Title: Arabidopsis thaliana HSP15.7 (15.7 kDa heat shock protein, peroxisomal)

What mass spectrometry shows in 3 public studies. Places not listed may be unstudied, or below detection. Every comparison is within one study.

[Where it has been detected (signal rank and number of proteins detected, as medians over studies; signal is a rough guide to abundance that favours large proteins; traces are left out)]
* seed; #1800 of 7800 (1 study)

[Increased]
* Cvi-0 vs Col-0, imbibed seeds, monosomal fraction — seeds of Arabidopsis thaliana accession Cvi-0 vs seeds of Arabidopsis thaliana accession Col-0 — 2.9× (n=3)
* Cvi-0 vs Col-0, imbibed seeds, polysomal fraction — seeds of Arabidopsis thaliana accession Cvi-0 vs seeds of Arabidopsis thaliana accession Col-0 — 4.9× (n=3)
* heat acclimation (37 °C, 4.5 h) vs control 22 °C, rof1 rof2 double mutant — rof1 rof2 double mutant Arabidopsis thaliana seedlings — 14× (n=3)